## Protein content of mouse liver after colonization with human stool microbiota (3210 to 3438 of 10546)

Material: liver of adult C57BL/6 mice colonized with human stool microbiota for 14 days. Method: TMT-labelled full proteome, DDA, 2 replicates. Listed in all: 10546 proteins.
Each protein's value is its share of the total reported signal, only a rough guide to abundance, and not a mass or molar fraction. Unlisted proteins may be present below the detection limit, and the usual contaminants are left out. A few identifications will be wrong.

Lsr (Lipolysis-stimulated lipoprotein receptor) [Q99KG5]: 31 ppm; Rnf214 (RING finger protein 214) [Q8BFU3]: 31 ppm; Asap2 (Arf-GAP with SH3 domain, ANK repeat and PH domain-containing protein 2) [Q7SIG6]: 31 ppm; Fermt3 (Fermitin family homolog 3) [Q8K1B8]: 31 ppm; Ivns1abp (Influenza virus NS1A-binding protein homolog) [Q920Q8]: 31 ppm; Alg5 (Dolichyl-phosphate beta-glucosyltransferase) [Q9DB25]: 31 ppm; Apoo (MICOS complex subunit Mic26) [Q9DCZ4]: 31 ppm; Trim32 (E3 ubiquitin-protein ligase TRIM32) [Q8CH72]: 31 ppm; Abhd3 (Phospholipase ABHD3) [Q91ZH7]: 31 ppm; Alg2 (Alpha-1,3/1,6-mannosyltransferase ALG2) [Q9DBE8]: 31 ppm; Cmpk2 (UMP-CMP kinase 2, mitochondrial) [Q3U5Q7]: 31 ppm; Cldn3 (Claudin-3) [Q9Z0G9]: 31 ppm; Znf598 (E3 ubiquitin-protein ligase ZNF598) [Q80YR4]: 31 ppm; Fn3krp (Ketosamine-3-kinase) [Q8K274]: 31 ppm; Vps16 (Vacuolar protein sorting-associated protein 16 homolog) [Q920Q4]: 31 ppm; Itgav (Integrin alpha-V) [P43406]: 31 ppm; Qki (KH domain-containing RNA-binding protein QKI) [Q9QYS9]: 31 ppm; Serhl (Serine hydrolase-like protein) [Q9EPB5]: 31 ppm; Gabarapl2 (Gamma-aminobutyric acid receptor-associated protein-like 2) [P60521]: 31 ppm; Cyp20a1 (Cytochrome P450 20A1) [Q8BKE6]: 31 ppm; Stam (Signal transducing adapter molecule 1) [P70297]: 31 ppm; Pi4k2a (Phosphatidylinositol 4-kinase type 2-alpha) [Q2TBE6]: 31 ppm; Adck5 (Uncharacterized aarF domain-containing protein kinase 5) [Q80V03]: 31 ppm; Tsc1 (Hamartin) [Q9EP53]: 31 ppm; Cux1 (Homeobox protein cut-like 1) [P53564]: 31 ppm; Mpp3 (MAGUK p55 subfamily member 3) [O88910]: 31 ppm; Carm1 (Histone-arginine methyltransferase CARM1) [Q9WVG6]: 31 ppm; Wdr81 (WD repeat-containing protein 81) [Q5ND34]: 31 ppm; Q8VE95 (UPF0598 protein C8orf82 homolog): 31 ppm; Crip2 (Cysteine-rich protein 2) [Q9DCT8]: 31 ppm.
Cstf3 (Cleavage stimulation factor subunit 3) [Q99LI7]: 31 ppm; Nxf1 (Nuclear RNA export factor 1) [Q99JX7]: 31 ppm; Kif3a (Kinesin-like protein KIF3A) [P28741]: 31 ppm; Sil1 (Nucleotide exchange factor SIL1) [Q9EPK6]: 31 ppm; Sdf2l1 (Stromal cell-derived factor 2-like protein 1) [Q9ESP1]: 31 ppm; Arhgap26 (Rho GTPase-activating protein 26) [Q6ZQ82]: 31 ppm; Acsl3 (Fatty acid CoA ligase Acsl3) [Q9CZW4]: 31 ppm; Chl1 (Neural cell adhesion molecule L1-like protein) [P70232]: 31 ppm; Ubxn6 (UBX domain-containing protein 6) [Q99PL6]: 31 ppm; Qsox1 (Sulfhydryl oxidase 1) [Q8BND5]: 31 ppm; Agrn (Agrin) [A2ASQ1]: 31 ppm; Uckl1 (Uridine-cytidine kinase-like 1) [Q91YL3]: 31 ppm; Isg15 (Ubiquitin-like protein ISG15) [Q64339]: 31 ppm; Timm13 (Mitochondrial import inner membrane translocase subunit Tim13) [P62075]: 31 ppm; Stk4 (Serine/threonine-protein kinase 4) [Q9JI11]: 31 ppm; Homer2 (Homer protein homolog 2) [Q9QWW1]: 31 ppm; Eif2d (Eukaryotic translation initiation factor 2D) [Q61211]: 31 ppm; Ighv1-62-2 (Immunoglobulin heavy variable 1-62-2) [A0A075B680]: 31 ppm; Bckdhb (2-oxoisovalerate dehydrogenase subunit beta, mitochondrial) [Q6P3A8]: 31 ppm; Tmlhe (Trimethyllysine dioxygenase, mitochondrial) [Q91ZE0]: 31 ppm; Arfgef3 (Brefeldin A-inhibited guanine nucleotide-exchange protein 3) [Q3UGY8]: 30 ppm; Timm8b (Mitochondrial import inner membrane translocase subunit Tim8 B) [P62077]: 30 ppm; Strbp (Spermatid perinuclear RNA-binding protein) [Q91WM1]: 30 ppm; Ccdc12 (Coiled-coil domain-containing protein 12) [Q8R344]: 30 ppm; Hycc2 (Hyccin 2) [Q8C729]: 30 ppm; Nes (Nestin) [Q6P5H2]: 30 ppm; Sntb2 (Beta-2-syntrophin) [Q61235]: 30 ppm; Vill (Villin-like protein) [Q91YD6]: 30 ppm; Grid2 (Glutamate receptor ionotropic, delta-2) [Q61625]: 30 ppm; Lancl1 (Glutathione S-transferase LANCL1) [O89112]: 30 ppm.
Cog2 (Conserved oligomeric Golgi complex subunit 2) [Q921L5]: 30 ppm; Wdr26 (WD repeat-containing protein 26) [Q8C6G8]: 30 ppm; Rab3d (Ras-related protein Rab-3D) [P35276]: 30 ppm; Cog4 (Conserved oligomeric Golgi complex subunit 4) [Q8R1U1]: 30 ppm; Lyrm4 (LYR motif-containing protein 4) [Q8K215]: 30 ppm; Cc2d1b (Coiled-coil and C2 domain-containing protein 1B) [Q8BRN9]: 30 ppm; Derl1 (Derlin-1) [Q99J56]: 30 ppm; Gsk3b (Glycogen synthase kinase-3 beta) [Q9WV60]: 30 ppm; Fam98b (Protein FAM98B) [Q80VD1]: 30 ppm; Ube2z (Ubiquitin-conjugating enzyme E2 Z) [Q3UE37]: 30 ppm; Tha1 (L-threonine aldolase) [Q6XPS7]: 30 ppm; Inpp4a (Inositol polyphosphate-4-phosphatase type I A) [Q9EPW0]: 30 ppm; Gbp2 (Guanylate-binding protein 2) [Q9Z0E6]: 30 ppm; Lgals8 (Galectin-8) [Q9JL15]: 30 ppm; Cd1d1 (Antigen-presenting glycoprotein CD1d1) [P11609]: 30 ppm; Nedd8 (Ubiquitin-like protein NEDD8) [P29595]: 30 ppm; Pde4dip (Myomegalin) [Q80YT7]: 30 ppm; Rab32 (Ras-related protein Rab-32) [Q9CZE3]: 30 ppm; Celf2 (CUGBP Elav-like family member 2) [Q9Z0H4]: 30 ppm; Nisch (Nischarin) [Q80TM9]: 30 ppm; Mob1b (MOB kinase activator 1B) [Q8BPB0]: 30 ppm; Nat8f7 (N-acetyltransferase family 8 member 7) [E0CYR6]: 30 ppm; Chd2 (Chromodomain-helicase-DNA-binding protein 2) [E9PZM4]: 30 ppm; Anks1b (Ankyrin repeat and sterile alpha motif domain-containing protein 1B) [Q8BIZ1]: 30 ppm; Skic8 (Superkiller complex protein 8) [Q9ERF3]: 30 ppm; Lnpk (Endoplasmic reticulum junction formation protein lunapark) [Q7TQ95]: 30 ppm; RtcA (RNA 3'-terminal phosphate cyclase) [Q9D7H3]: 30 ppm; Eif4e (Eukaryotic translation initiation factor 4E) [P63073]: 30 ppm; Pank4 (4'-phosphopantetheine phosphatase) [Q80YV4]: 30 ppm; Sgk2 (Serine/threonine-protein kinase Sgk2) [Q9QZS5]: 30 ppm.
Pum1 (Pumilio homolog 1) [Q80U78]: 30 ppm; Tiprl (TIP41-like protein) [Q8BH58]: 30 ppm; Tomm22 (Mitochondrial import receptor subunit TOM22 homolog) [Q9CPQ3]: 30 ppm; Timm17b (Mitochondrial import inner membrane translocase subunit Tim17-B) [Q9Z0V7]: 30 ppm; Dip2c (Disco-interacting protein 2 homolog C) [E9PWR4]: 30 ppm; Mrpl41 (Large ribosomal subunit protein mL41) [Q9CQN7]: 30 ppm; Mup4 (Major urinary protein 4) [P11590]: 30 ppm; Mrps10 (Small ribosomal subunit protein uS10m) [Q80ZK0]: 30 ppm; Ufm1 (Ubiquitin-fold modifier 1) [P61961]: 30 ppm; Ndufaf7 (Protein arginine methyltransferase NDUFAF7, mitochondrial) [Q9CWG8]: 30 ppm; Pcnt (Pericentrin) [P48725]: 30 ppm; Rasgrf2 (Ras-specific guanine nucleotide-releasing factor 2) [P70392]: 30 ppm; Nek9 (Serine/threonine-protein kinase Nek9) [Q8K1R7]: 30 ppm; Brox (BRO1 domain-containing protein BROX) [Q8K2Q7]: 30 ppm; Anapc1 (Anaphase-promoting complex subunit 1) [P53995]: 30 ppm; Rars2 (Probable arginine--tRNA ligase, mitochondrial) [Q3U186]: 30 ppm; Rasal1 (RasGAP-activating-like protein 1) [Q9Z268]: 30 ppm; F10 (Coagulation factor X) [O88947]: 30 ppm; Bcs1l (Mitochondrial chaperone BCS1) [Q9CZP5]: 30 ppm; Lztfl1 (Leucine zipper transcription factor-like protein 1) [Q9JHQ5]: 30 ppm; Slirp (SRA stem-loop-interacting RNA-binding protein, mitochondrial) [Q9D8T7]: 30 ppm; Cog5 (Conserved oligomeric Golgi complex subunit 5) [Q8C0L8]: 30 ppm; Plcl2 (Inactive phospholipase C-like protein 2) [Q8K394]: 30 ppm; Txndc17 (Thioredoxin domain-containing protein 17) [Q9CQM5]: 30 ppm; Pex16 (Peroxisomal membrane protein PEX16) [Q91XC9]: 30 ppm; Ctrl (Chymopasin) [Q9ER05]: 29 ppm; Srp9 (Signal recognition particle 9 kDa protein) [P49962]: 29 ppm; Tmem109 (Voltage-gated monoatomic cation channel TMEM109) [Q3UBX0]: 29 ppm; Tjp3 (Tight junction protein ZO-3) [Q9QXY1]: 29 ppm; Snf8 (Vacuolar-sorting protein SNF8) [Q9CZ28]: 29 ppm.
Nr3c1 (Glucocorticoid receptor) [P06537]: 29 ppm; Ireb2 (Iron-responsive element-binding protein 2) [Q811J3]: 29 ppm; Ahi1 (Jouberin) [Q8K3E5]: 29 ppm; Abcd1 (ATP-binding cassette sub-family D member 1) [P48410]: 29 ppm; Tap1 (Antigen peptide transporter 1) [P21958]: 29 ppm; Pcna (Proliferating cell nuclear antigen) [P17918]: 29 ppm; Aldh18a1 (Delta-1-pyrroline-5-carboxylate synthase) [Q9Z110]: 29 ppm; Micu1 (Calcium uptake protein 1, mitochondrial) [Q8VCX5]: 29 ppm; Fry (Protein furry homolog) [E9Q8I9]: 29 ppm; Ikbkg (NF-kappa-B essential modulator) [O88522]: 29 ppm; Fmr1 (Fragile X messenger ribonucleoprotein 1) [P35922]: 29 ppm; Itih3 (Inter-alpha-trypsin inhibitor heavy chain H3) [Q61704]: 29 ppm; Fetub (Fetuin-B) [Q9QXC1]: 29 ppm; Kalrn (Kalirin) [A2CG49]: 29 ppm; Camk1d (Calcium/calmodulin-dependent protein kinase type 1D) [Q8BW96]: 29 ppm; Map1s (Microtubule-associated protein 1S) [Q8C052]: 29 ppm; Ripk1 (Receptor-interacting serine/threonine-protein kinase 1) [Q60855]: 29 ppm; Ascc1 (Activating signal cointegrator 1 complex subunit 1) [Q9D8Z1]: 29 ppm; Tacc1 (Transforming acidic coiled-coil-containing protein 1) [Q6Y685]: 29 ppm; Npl (N-acetylneuraminate lyase) [Q9DCJ9]: 29 ppm; F5 (Coagulation factor V) [O88783]: 29 ppm; Grb14 (Growth factor receptor-bound protein 14) [Q9JLM9]: 29 ppm; Carmil1 (F-actin-uncapping protein LRRC16A) [Q6EDY6]: 29 ppm; Plbd2 (Putative phospholipase B-like 2) [Q3TCN2]: 29 ppm; Tbl1xr1 (F-box-like/WD repeat-containing protein TBL1XR1) [Q8BHJ5]: 29 ppm; Triobp (TRIO and F-actin-binding protein) [Q99KW3]: 29 ppm; Rpl36 (Large ribosomal subunit protein eL36) [P47964]: 29 ppm; Plpp3 (Phospholipid phosphatase 3) [Q99JY8]: 29 ppm; Cyp46a1 (Cholesterol 24-hydroxylase) [Q9WVK8]: 29 ppm; Srsf10 (Serine/arginine-rich splicing factor 10) [Q9R0U0]: 29 ppm.
Trmt112 (Multifunctional methyltransferase subunit TRM112-like protein) [Q9DCG9]: 29 ppm; Fdft1 (Squalene synthase) [P53798]: 29 ppm; Gucy1a2 (guanylate cyclase) [F8VQK3]: 29 ppm; Ddo (D-aspartate oxidase) [Q922Z0]: 29 ppm; Ndufv3 (NADH dehydrogenase [ubiquinone] flavoprotein 3, mitochondrial) [Q8BK30]: 29 ppm; Slc12a6 (Solute carrier family 12 member 6) [Q924N4]: 29 ppm; Gemin5 (Gem-associated protein 5) [Q8BX17]: 29 ppm; Prkca (Protein kinase C alpha type) [P20444]: 29 ppm; Mrpl47 (Large ribosomal subunit protein uL29m) [Q8K2Y7]: 29 ppm; Otud7b (OTU domain-containing protein 7B) [B2RUR8]: 29 ppm; Strn4 (Striatin-4) [P58404]: 29 ppm; Ppp3cb (Serine/threonine-protein phosphatase 2B catalytic subunit beta isoform) [P48453]: 29 ppm; Nap1l1 (Nucleosome assembly protein 1-like 1) [P28656]: 29 ppm; Cdkn2aip (CDKN2A-interacting protein) [Q8BI72]: 29 ppm; Cacna1e (Voltage-dependent R-type calcium channel subunit alpha-1E) [Q61290]: 29 ppm; Bag5 (BAG family molecular chaperone regulator 5) [Q8CI32]: 29 ppm; Mrps28 (Small ribosomal subunit protein bS1m) [Q9CY16]: 29 ppm; P01631 (Ig kappa chain V-II region 26-10): 29 ppm; Trip10 (Cdc42-interacting protein 4) [Q8CJ53]: 29 ppm; Ddx27 (Probable ATP-dependent RNA helicase DDX27) [Q921N6]: 29 ppm; Slc67a1 (Solute carrier family 22 member 18) [Q78KK3]: 29 ppm; Elmo3 (Engulfment and cell motility protein 3) [Q8BYZ7]: 29 ppm; Smu1 (WD40 repeat-containing protein SMU1) [Q3UKJ7]: 29 ppm; Hs1bp3 (HCLS1-binding protein 3) [Q3TC93]: 29 ppm; Thoc7 (THO complex subunit 7 homolog) [Q7TMY4]: 29 ppm; Trappc10 (Trafficking protein particle complex subunit 10) [Q3TLI0]: 29 ppm; Rnf123 (E3 ubiquitin-protein ligase RNF123) [Q5XPI3]: 29 ppm; Spcs3 (Signal peptidase complex subunit 3) [Q6ZWQ7]: 29 ppm; Tom1l2 (TOM1-like protein 2) [Q5SRX1]: 29 ppm; Parp12 (Protein mono-ADP-ribosyltransferase PARP12) [Q8BZ20]: 28 ppm.
Aip (AH receptor-interacting protein) [O08915]: 28 ppm; Rabgap1l (Rab GTPase-activating protein 1-like) [A6H6A9]: 28 ppm; Vps51 (Vacuolar protein sorting-associated protein 51 homolog) [Q3UVL4]: 28 ppm; Lin7a (Protein lin-7 homolog A) [Q8JZS0]: 28 ppm; Smarca4 (SWI/SNF-related matrix-associated actin-dependent regulator of chromatin subfamily A member 4) [Q3TKT4]: 28 ppm; Inpp5b (Type II inositol 1,4,5-trisphosphate 5-phosphatase) [Q8K337]: 28 ppm; Magi2 (Membrane-associated guanylate kinase, WW and PDZ domain-containing protein 2) [Q9WVQ1]: 28 ppm; Snrpd3 (Small nuclear ribonucleoprotein Sm D3) [P62320]: 28 ppm; Atg3 (Ubiquitin-like-conjugating enzyme ATG3) [Q9CPX6]: 28 ppm; Susd2 (Sushi domain-containing protein 2) [Q9DBX3]: 28 ppm; Dync2h1 (Cytoplasmic dynein 2 heavy chain 1) [Q45VK7]: 28 ppm; Ikbkb (Inhibitor of nuclear factor kappa-B kinase subunit beta) [O88351]: 28 ppm; Scarb1 (Scavenger receptor class B member 1) [Q61009]: 28 ppm; Stx5 (Syntaxin-5) [Q8K1E0]: 28 ppm; Specc1l (Cytospin-A) [Q2KN98]: 28 ppm; Rab11fip5 (Rab11 family-interacting protein 5) [Q8R361]: 28 ppm; Lzts3 (Leucine zipper putative tumor suppressor 3) [A2AHG0]: 28 ppm; Inppl1 (Phosphatidylinositol 3,4,5-trisphosphate 5-phosphatase 2) [Q6P549]: 28 ppm; Cacnb4 (Voltage-dependent L-type calcium channel subunit beta-4) [Q8R0S4]: 28 ppm; Ythdc2 (3'-5' RNA helicase YTHDC2) [B2RR83]: 28 ppm; Neo1 (Neogenin) [P97798]: 28 ppm; Foxred1 (FAD-dependent oxidoreductase domain-containing protein 1) [Q3TQB2]: 28 ppm; Zbtb20 (Zinc finger and BTB domain-containing protein 20) [Q8K0L9]: 28 ppm; Tcea3 (Transcription elongation factor A protein 3) [P23881]: 28 ppm; Grsf1 (G-rich sequence factor 1) [Q8C5Q4]: 28 ppm; Chmp2b (Charged multivesicular body protein 2b) [Q8BJF9]: 28 ppm; Cox15 (Heme A synthase COX15) [Q8BJ03]: 28 ppm; Lamp1 (Lysosome-associated membrane glycoprotein 1) [P11438]: 28 ppm; Ctif (CBP80/20-dependent translation initiation factor) [Q6PEE2]: 28 ppm; Mad1l1 (Mitotic spindle assembly checkpoint protein MAD1) [Q9WTX8]: 28 ppm.
Seh1l (Nucleoporin SEH1) [Q8R2U0]: 28 ppm; Met (Hepatocyte growth factor receptor) [P16056]: 28 ppm; Alg9 (Alpha-1,2-mannosyltransferase ALG9) [Q8VDI9]: 28 ppm; Tgfbrap1 (Transforming growth factor-beta receptor-associated protein 1) [Q3UR70]: 28 ppm; Wdr47 (WD repeat-containing protein 47) [Q8CGF6]: 28 ppm; Hypk (Huntingtin-interacting protein K) [Q9CR41]: 28 ppm; Bid (BH3-interacting domain death agonist) [P70444]: 28 ppm; Gnpda2 (Glucosamine-6-phosphate deaminase 2) [Q9CRC9]: 28 ppm; Top3b (DNA topoisomerase 3-beta-1) [Q9Z321]: 28 ppm; Dicer1 (Endoribonuclease Dicer) [Q8R418]: 28 ppm; Fn3k (Fructosamine-3-kinase) [Q9ER35]: 28 ppm; Mrpl10 (Large ribosomal subunit protein uL10m) [Q3TBW2]: 28 ppm; Cpne6 (Copine-6) [Q9Z140]: 28 ppm; Trmt1 (tRNA (guanine(26)-N(2))-dimethyltransferase) [Q3TX08]: 28 ppm; Src (Proto-oncogene tyrosine-protein kinase Src) [P05480]: 28 ppm; Hmgb3 (High mobility group protein B3) [O54879]: 28 ppm; Slc35d1 (Nucleotide sugar transporter SLC35D1) [A2AKQ0]: 28 ppm; Ntn4 (Netrin-4) [Q9JI33]: 28 ppm; Ildr2 (Immunoglobulin-like domain-containing receptor 2) [B5TVM2]: 28 ppm.